# Small midbody remnants versus whole-cell lysate of human SW480 colorectal cancer cells (rows 1–269 of 808)

During cytokinesis the two daughter cells stay linked by an intercellular bridge organised around the midbody. Membrane-enclosed remnants of this structure can be released into the medium. Such small midbody remnants were isolated from the medium of SW480 colorectal adenocarcinoma cells by centrifugation and density separation, and compared with whole-cell lysate.

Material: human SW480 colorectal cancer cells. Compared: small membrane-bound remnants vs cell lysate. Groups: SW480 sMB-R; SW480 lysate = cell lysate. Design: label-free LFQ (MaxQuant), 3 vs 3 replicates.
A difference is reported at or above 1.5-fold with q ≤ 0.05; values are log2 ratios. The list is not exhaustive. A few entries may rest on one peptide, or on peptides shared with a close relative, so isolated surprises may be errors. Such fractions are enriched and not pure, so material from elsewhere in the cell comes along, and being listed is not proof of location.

Of 1265 proteins tested, 402 were higher and 406 lower in “SW480 sMB-R” than in “SW480 lysate”.

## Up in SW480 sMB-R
- KIF23 – Kinesin-like protein KIF23 [+11.0]
- KIF14 – Kinesin-like protein KIF14 [+9.9]
- CIT – Citron Rho-interacting kinase [+9.1]
- SERPINE1 – Plasminogen activator inhibitor 1 [+9.0]
- RACGAP1 – Rac GTPase-activating protein 1 [+8.7]
- MYO1C – Unconventional myosin-Ic [+8.6]
- MYO1D – Unconventional myosin-Id [+8.6]
- ITGA6 – Integrin alpha-6 [+5.9]
- SLC2A1 – Solute carrier family 2, facilitated glucose transporter member 1 [+5.8]
- NDRG1 – Protein NDRG1 [+5.8]
- ANO1 – Anoctamin-1 [+5.7]
- ITGB1 – Integrin beta-1 [+5.3]
- EGFR – Epidermal growth factor receptor [+5.2]
- ITGAV – Integrin alpha-V [+5.2]
- NIBAN2 – Protein Niban 2 [+5.2]
- ITGB4 – Integrin beta-4 [+5.1]
- EPCAM – Epithelial cell adhesion molecule [+5.1]
- EPHA2 – Ephrin type-A receptor 2 [+5.1]
- CYFIP1 – Cytoplasmic FMR1-interacting protein 1 [+4.8]
- TGFBI – Transforming growth factor-beta-induced protein ig-h3 [+4.7]
- ALDH1A3 – Retinaldehyde dehydrogenase 3 [+4.7]
- NCKAP1 – Nck-associated protein 1 [+4.7]
- GNA13 – Guanine nucleotide-binding protein subunit alpha-13 [+4.7]
- ITGB5 – Integrin beta-5 [+4.6]
- GNAS – Guanine nucleotide-binding protein G(s) subunit alpha isoforms XLas [+4.5]
- DOCK9 – Dedicator of cytokinesis protein 9 [+4.4]
- YES1 – Tyrosine-protein kinase (EC 2.7.10.2) [+4.4]
- H1-0 – Histone H1.0 [+4.3]
- SDCBP – Syntenin-1 [+4.3]
- MYO18A – Unconventional myosin-XVIIIa [+4.3]
- HLA-A – HLA class I histocompatibility antigen, A alpha chain [+4.2]
- STRA6 – Stimulated by retinoic acid gene 6 protein homolog [+4.2]
- EHD4 – EH domain-containing protein 4 [+4.1]
- MYO6 – Unconventional myosin-VI [+4.0]
- ACSL4 – Long-chain-fatty-acid--CoA ligase 4 [+3.9]
- ANXA6 – Annexin A6 [+3.9]
- MYO1B – Unconventional myosin-Ib [+3.8]
- SLC16A3 – Monocarboxylate transporter 4 [+3.8]
- ATP1A1 – Sodium/potassium-transporting ATPase subunit alpha-1 [+3.8]
- PKP3 – Plakophilin-3 [+3.8]
- UBR4 – E3 ubiquitin-protein ligase UBR4 [+3.7]
- GNAQ – Guanine nucleotide-binding protein G(q) subunit alpha [+3.7]
- CDCP1 – CUB domain-containing protein 1 [+3.7]
- SLC4A7 – Anion exchange protein [+3.7]
- SLC1A5 – Neutral amino acid transporter B(0) [+3.7]
- PPFIBP1 – Liprin-beta-1 [+3.6]
- SLC3A2 – 4F2 cell-surface antigen heavy chain [+3.5]
- TOP1 – DNA topoisomerase 1 [+3.4]
- ATP1B3 – Sodium/potassium-transporting ATPase subunit beta-3 [+3.4]
- EHD1 – EH domain-containing protein 1 [+3.4]
- H2AZ2 – Histone H2A.V [+3.4]
- FLNB – Filamin-B [+3.4]
- ASS1 – Argininosuccinate synthase [+3.3]
- DLG1 – Disks large homolog 1 [+3.3]
- ACTN4 – Alpha-actinin-4 [+3.2]
- ATP1B1 – Sodium/potassium-transporting ATPase subunit beta-1 [+3.2]
- ASNS – Asparagine synthetase [glutamine-hydrolyzing] [+3.1]
- TJP1 – Tight junction protein ZO-1 [+3.0]
- IQGAP1 – Ras GTPase-activating-like protein IQGAP1 [+3.0]
- GSN – Gelsolin [+3.0]
- PKP2 – Plakophilin-2 [+2.9]
- CAB39 – Calcium-binding protein 39 [+2.9]
- CD59 – CD59 glycoprotein [+2.9]
- MACROH2A1 – Core histone macro-H2A.1 [+2.9]
- DOCK7 – Dedicator of cytokinesis protein 7 [+2.8]
- GNAI3 – Guanine nucleotide-binding protein G(i) subunit alpha-3 [+2.8]
- ACTN1 – Alpha-actinin-1 [+2.8]

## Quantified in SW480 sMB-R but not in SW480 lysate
- SLC2A3 – Solute carrier family 2, facilitated glucose transporter member 3 [3/3 replicates]
- AGRN – Agrin [3/3 replicates]
- PLP2 – Proteolipid protein 2 [3/3 replicates]
- ANLN – Anillin [3/3 replicates]
- CD44 – CD44 antigen [3/3 replicates]
- COL18A1 – Collagen alpha-1(XVIII) chain [3/3 replicates]
- PRC1 – Protein regulator of cytokinesis 1 [3/3 replicates]
- IQGAP2 – Ras GTPase-activating-like protein IQGAP2 [3/3 replicates]
- TACSTD2 – Tumor-associated calcium signal transducer 2 [3/3 replicates]
- SLC1A4 – Neutral amino acid transporter A [3/3 replicates]
- MCAM – Cell surface glycoprotein MUC18 [3/3 replicates]
- ATP2B4 – Plasma membrane calcium-transporting ATPase 4 [3/3 replicates]
- NT5E – 5'-nucleotidase [3/3 replicates]
- MDK – Midkine [3/3 replicates]
- HLA-B – HLA class I histocompatibility antigen, B alpha chain [3/3 replicates]
- GPC1 – Glypican-1 [3/3 replicates]
- LSR – Lipolysis-stimulated lipoprotein receptor [3/3 replicates]
- ACSS2 – Acetyl-coenzyme A synthetase, cytoplasmic [3/3 replicates]
- CEP55 – Centrosomal protein of 55 kDa [3/3 replicates]
- CLU – Clusterin [3/3 replicates]
- NOTUM – Palmitoleoyl-protein carboxylesterase NOTUM [3/3 replicates]
- AHCYL1 – S-adenosylhomocysteine hydrolase-like protein 1 [3/3 replicates]
- CLDN7 – Claudin [3/3 replicates]
- IQGAP3 – Ras GTPase-activating-like protein IQGAP3 [3/3 replicates]
- CD276 – CD276 antigen [3/3 replicates]
- IGFBP3 – Insulin-like growth factor binding protein 3 isoform b (Insulin-like growth factor-binding protein 3) [3/3 replicates]
- MFGE8 – Lactadherin [3/3 replicates]
- ERBIN – Erbin [3/3 replicates]
- GNA11 – Guanine nucleotide-binding protein subunit alpha-11 [3/3 replicates]
- STXBP2 – Syntaxin-binding protein 2 [3/3 replicates]
- NCSTN – Nicastrin [3/3 replicates]
- XPO7 – Exportin-7 [3/3 replicates]
- SEPT6 – Septin 6, isoform CRA_b (Septin-6) [3/3 replicates]
- GNG12 – Guanine nucleotide-binding protein G(I)/G(S)/G(O) subunit gamma-12 [3/3 replicates]
- DCTN1 – Dynactin subunit 1 [3/3 replicates]
- MAP1B – Microtubule-associated protein 1B [3/3 replicates]
- GDI1 – Rab GDP dissociation inhibitor alpha [3/3 replicates]
- F11R – Junctional adhesion molecule A [3/3 replicates]
- NIBAN1 – Protein Niban 1 [3/3 replicates]
- ENTPD8 – Ectonucleoside triphosphate diphosphohydrolase 8 [3/3 replicates]
- LRRC8A – Volume-regulated anion channel subunit LRRC8A [3/3 replicates]
- AP2A1 – AP-2 complex subunit alpha-1 [3/3 replicates]
- RHOF – Rho-related GTP-binding protein RhoF [3/3 replicates]
- HSPG2 – Basement membrane-specific heparan sulfate proteoglycan core protein [3/3 replicates]
- ACTN4 – Alpha-actinin-4 [3/3 replicates]
- STXBP1 – Syntaxin-binding protein 1 [3/3 replicates]
- PCSK9 – Proprotein convertase subtilisin/kexin type 9 [3/3 replicates]
- TNFRSF10B – Tumor necrosis factor receptor superfamily member 10B [3/3 replicates]
- PURA – Transcriptional activator protein Pur-alpha [3/3 replicates]
- CD47 – Leukocyte surface antigen CD47 [3/3 replicates]
- DLG3 – Discs, large homolog 3 (Neuroendocrine-dlg, Drosophila), isoform CRA_b (Disks large homolog 3) [3/3 replicates]
- NPTN – Neuroplastin [3/3 replicates]
- LRRC57 – Leucine-rich repeat-containing protein 57 [3/3 replicates]
- ABCC4 – ATP-binding cassette sub-family C member 4 [3/3 replicates]
- SBF1 – Myotubularin-related protein 5 [3/3 replicates]
- CD55 – Complement decay-accelerating factor [3/3 replicates]
- SERPINE2 – Glia-derived nexin [3/3 replicates]
- BAIAP2L1 – BAR/IMD domain-containing adapter protein 2-like 1 [3/3 replicates]
- PLK1 – Serine/threonine-protein kinase PLK1 [3/3 replicates]
- AP2S1 – AP-2 complex subunit sigma [3/3 replicates]
- ABR – Active breakpoint cluster region-related protein [3/3 replicates]
- FMNL2 – Formin-like protein 2 [3/3 replicates]
- GNAO1 – Guanine nucleotide-binding protein G(o) subunit alpha [3/3 replicates]
- SLC44A1 – Choline transporter-like protein 1 [3/3 replicates]
- SNTB2 – Beta-2-syntrophin [3/3 replicates]
- UNC45A – Protein unc-45 homolog A [3/3 replicates]
- TPBG – Trophoblast glycoprotein [3/3 replicates]

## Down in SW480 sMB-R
- MATR3 – Matrin-3 [-7.6]
- MCM3 – DNA replication licensing factor MCM3 [-6.1]
- NONO – Non-POU domain-containing octamer-binding protein [-5.9]
- NES – Nestin [-5.5]
- DDX21 – Nucleolar RNA helicase 2 [-5.5]
- HMGB1 – High mobility group protein B1 [-5.3]
- FUBP1 – Far upstream element-binding protein 1 [-5.2]
- LRPPRC – Leucine-rich PPR motif-containing protein, mitochondrial [-5.2]
- CHD4 – Chromodomain-helicase-DNA-binding protein 4 [-4.9]
- DDX5 – Probable ATP-dependent RNA helicase DDX5 [-4.8]
- HNRNPM – Heterogeneous nuclear ribonucleoprotein M [-4.8]
- CBX3 – Chromobox protein homolog 3 [-4.4]
- HMGB2 – High mobility group protein B2 [-4.4]
- ANP32B – Acidic leucine-rich nuclear phosphoprotein 32 family member B [-4.4]
- MCM2 – DNA replication licensing factor MCM2 [-4.3]
- IMMT – MICOS complex subunit MIC60 [-4.3]
- AIFM1 – Apoptosis-inducing factor 1, mitochondrial [-4.2]
- PRDX3 – Thioredoxin-dependent peroxide reductase, mitochondrial [-4.2]
- HNRNPAB – Heterogeneous nuclear ribonucleoprotein A/B [-4.2]
- NNT – NAD(P) transhydrogenase, mitochondrial [-4.1]
- MCM4 – DNA replication licensing factor MCM4 [-4.1]
- HNRNPH3 – Heterogeneous nuclear ribonucleoprotein H3 [-4.0]
- MCM7 – DNA replication licensing factor MCM7 [-3.9]
- FBL – rRNA 2'-O-methyltransferase fibrillarin [-3.9]
- SNRPN – Small nuclear ribonucleoprotein-associated protein N [-3.8]
- VIM – Vimentin [-3.7]
- SMARCA5 – SWI/SNF-related matrix-associated actin-dependent regulator of chromatin subfamily A member 5 [-3.7]
- SF3B2 – Splicing factor 3B subunit 2 [-3.7]
- ACADVL – Very long-chain specific acyl-CoA dehydrogenase, mitochondrial [-3.7]
- RALY – RNA-binding protein Raly [-3.7]
- HNRNPA0 – Heterogeneous nuclear ribonucleoprotein A0 [-3.6]
- NCL – Nucleolin [-3.6]
- EIF4A3 – Eukaryotic initiation factor 4A-III [-3.6]
- MCM6 – DNA replication licensing factor MCM6 [-3.5]
- TALDO1 – Transaldolase [-3.5]
- SLC25A5 – ADP/ATP translocase 2 [-3.5]
- SFPQ – Splicing factor, proline- and glutamine-rich [-3.4]
- HNRNPA3 – Heterogeneous nuclear ribonucleoprotein A3 [-3.4]
- CAPRIN1 – Caprin-1 [-3.4]
- TNS3 – Tensin-3 [-3.4]
- KHDRBS1 – KH domain-containing, RNA-binding, signal transduction-associated protein 1 [-3.3]
- DHX9 – ATP-dependent RNA helicase A [-3.3]
- HADHA – Trifunctional enzyme subunit alpha, mitochondrial [-3.3]
- CTSD – Cathepsin D [-3.2]
- SF3B3 – Splicing factor 3B subunit 3 [-3.2]
- CS – Citrate synthase [-3.2]
- GOT2 – Aspartate aminotransferase, mitochondrial [-3.2]
- PFAS – Phosphoribosylformylglycinamidine synthase [-3.2]
- NAT10 – RNA cytidine acetyltransferase [-3.2]
- NOP58 – Nucleolar protein 58 [-3.1]
- HSPD1 – 60 kDa heat shock protein, mitochondrial [-3.1]
- DLD – Dihydrolipoyl dehydrogenase, mitochondrial [-3.1]
- HNRNPF – Heterogeneous nuclear ribonucleoprotein F [-3.1]
- EFTUD2 – 116 kDa U5 small nuclear ribonucleoprotein component [-3.1]
- SHMT2 – Serine hydroxymethyltransferase, mitochondrial [-3.1]
- LMNA – Prelamin-A/C [-3.0]
- SSB – Lupus La protein [-3.0]
- ATP5F1A – ATP synthase F(1) complex subunit alpha, mitochondrial [-3.0]
- TRIM28 – Transcription intermediary factor 1-beta [-3.0]
- CYCS – Cytochrome c [-3.0]
- RPS10 – Small ribosomal subunit protein eS10 [-3.0]
- PRPF8 – Pre-mRNA-processing-splicing factor 8 [-3.0]
- FKBP3 – Peptidyl-prolyl cis-trans isomerase FKBP3 [-3.0]
- YBX1 – Y-box-binding protein 1 [-3.0]
- SERBP1 – SERPINE1 mRNA-binding protein 1 [-2.9]
- FUS – RNA-binding protein FUS [-2.9]
- DDX19A – ATP-dependent RNA helicase DDX19A [-2.9]

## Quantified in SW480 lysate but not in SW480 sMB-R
- RBMX – RNA-binding motif protein, X chromosome [3/3 replicates]
- ANP32A – Acidic leucine-rich nuclear phosphoprotein 32 family member A [3/3 replicates]
- ALYREF – THO complex subunit 4 [3/3 replicates]
- HDGF – Hepatoma-derived growth factor [3/3 replicates]
- EIF4H – Eukaryotic translation initiation factor 4H [3/3 replicates]
- DUT – Deoxyuridine 5'-triphosphate nucleotidohydrolase, mitochondrial [3/3 replicates]
- ALDH18A1 – Delta-1-pyrroline-5-carboxylate synthase [3/3 replicates]
- ERH – Enhancer of rudimentary homolog [3/3 replicates]
- SRSF2 – Serine/arginine-rich-splicing factor 2 [3/3 replicates]
- MTHFD1L – Monofunctional C1-tetrahydrofolate synthase, mitochondrial [3/3 replicates]
- XRN2 – 5'-3' exoribonuclease 2 [3/3 replicates]
- SRSF6 – Serine/arginine-rich splicing factor 6 [3/3 replicates]
- MT-CO2 – Cytochrome c oxidase subunit 2 [3/3 replicates]
- HNRNPDL – Heterogeneous nuclear ribonucleoprotein D-like [3/3 replicates]
- PUF60 – Poly(U)-binding-splicing factor PUF60 [3/3 replicates]
- SUMO2 – Small ubiquitin-related modifier 2 [3/3 replicates]
- APEX1 – DNA repair nuclease/redox regulator APEX1 [3/3 replicates]
- SAFB – Scaffold attachment factor B1 [3/3 replicates]
- HADHB – Trifunctional enzyme subunit beta, mitochondrial [3/3 replicates]
- ACIN1 – Apoptotic chromatin condensation inducer in the nucleus [3/3 replicates]
- TOP2B – DNA topoisomerase 2 (EC 5.99.1.3) [3/3 replicates]
- TOMM40 – Mitochondrial import receptor subunit TOM40 homolog [3/3 replicates]
- COX4I1 – Cytochrome c oxidase subunit 4 isoform 1, mitochondrial [3/3 replicates]
- SF3A3 – Splicing factor 3A subunit 3 [3/3 replicates]
- RBM8A – RNA-binding protein 8A [3/3 replicates]
- ATP5F1C – ATP synthase F(1) complex subunit gamma, mitochondrial [3/3 replicates]
- SARNP – SAP domain-containing ribonucleoprotein [3/3 replicates]
- COX5A – Cytochrome c oxidase subunit 5A, mitochondrial [3/3 replicates]
- VDAC3 – Non-selective voltage-gated ion channel VDAC3 [3/3 replicates]
- UQCRC1 – Cytochrome b-c1 complex subunit 1, mitochondrial [3/3 replicates]
- THRAP3 – Thyroid hormone receptor-associated protein 3 [3/3 replicates]
- NUP210 – Nuclear pore membrane glycoprotein 210 [3/3 replicates]
- MCCC2 – Methylcrotonoyl-CoA carboxylase beta chain, mitochondrial [3/3 replicates]
- ATAD3A – ATPase family AAA domain-containing protein 3A [3/3 replicates]
- ATP5PD – ATP synthase peripheral stalk subunit d, mitochondrial [3/3 replicates]
- ACO2 – Aconitate hydratase, mitochondrial [3/3 replicates]
- HAT1 – Histone acetyltransferase type B catalytic subunit [3/3 replicates]
- COX5B – Cytochrome c oxidase subunit 5B, mitochondrial [3/3 replicates]
- MTCH2 – Mitochondrial carrier homolog 2 [3/3 replicates]
- UQCRC2 – Cytochrome b-c1 complex subunit 2, mitochondrial [3/3 replicates]
- PPIF – Peptidyl-prolyl cis-trans isomerase F, mitochondrial [3/3 replicates]
- DDX18 – ATP-dependent RNA helicase DDX18 [3/3 replicates]
- CPSF6 – Cleavage and polyadenylation-specificity factor subunit 6 [3/3 replicates]
- BUD31 – Protein BUD31 homolog [3/3 replicates]
- CBX1 – Chromobox protein homolog 1 [3/3 replicates]
- PYCR2 – Pyrroline-5-carboxylate reductase 2 [3/3 replicates]
- EMD – Emerin [3/3 replicates]
- PSMD4 – 26S proteasome non-ATPase regulatory subunit 4 [3/3 replicates]
- CBX5 – Chromobox protein homolog 5 [3/3 replicates]
- NSFL1C – NSFL1 cofactor p47 [3/3 replicates]
- ANP32E – Acidic leucine-rich nuclear phosphoprotein 32 family member E [3/3 replicates]
- NPM3 – Nucleoplasmin-3 [3/3 replicates]
- CDV3 – Protein CDV3 homolog [3/3 replicates]
- PES1 – Pescadillo homolog [3/3 replicates]
- HMGB3 – High mobility group protein B3 [3/3 replicates]
- G3BP2 – Ras GTPase-activating protein-binding protein 2 [3/3 replicates]
- EIF3J – Eukaryotic translation initiation factor 3 subunit J [3/3 replicates]
- LBR – Delta(14)-sterol reductase LBR [3/3 replicates]
- PSMG1 – Proteasome assembly chaperone 1 [3/3 replicates]
- UBXN1 – UBX domain-containing protein 1 [3/3 replicates]
- EDF1 – Endothelial differentiation-related factor 1 [3/3 replicates]
- OXCT1 – Succinyl-CoA:3-ketoacid coenzyme A transferase 1, mitochondrial [3/3 replicates]
- ATP5L – ATP synthase subunit g, mitochondrial [3/3 replicates]
- IRF2BP2 – Interferon regulatory factor 2-binding protein 2 [3/3 replicates]
- CTSB – Cathepsin B [3/3 replicates]
- SRSF9 – Serine/arginine-rich splicing factor 9 [3/3 replicates]
- GNL3 – Guanine nucleotide-binding protein-like 3 [3/3 replicates]
- RBM3 – RNA-binding protein 3 [3/3 replicates]

Four of the five most enriched proteins are central spindle and midbody components: KIF23, KIF14, citron kinase (CIT) and RACGAP1, with anillin and PRC1 detected only in the remnants. The linker histone H1-0 and macroH2A.1 are also higher in the remnants. DNA replication licensing proteins (MCM2, MCM3, MCM4, MCM7) and mitochondrial proteins are depleted.